Title: Glycine max TPR_REGION domain-containing protein (LOC100799789) [I1KMW4]

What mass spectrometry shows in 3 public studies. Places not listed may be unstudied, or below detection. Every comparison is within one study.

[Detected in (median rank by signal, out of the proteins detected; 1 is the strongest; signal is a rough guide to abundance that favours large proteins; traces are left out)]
• seed — no. 2000 of 3500 (1 study)
• alternative protein food — no. 2600 of 4300 (1 study)
• root — no. 3700 of 5500 (1 study)

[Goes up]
• flooding (2 days) vs non-flooded, in mutant line [roots including hypocotyl of 4-day-old soybean seedlings, flooding-tolerant mutant line]: 2× (n=3)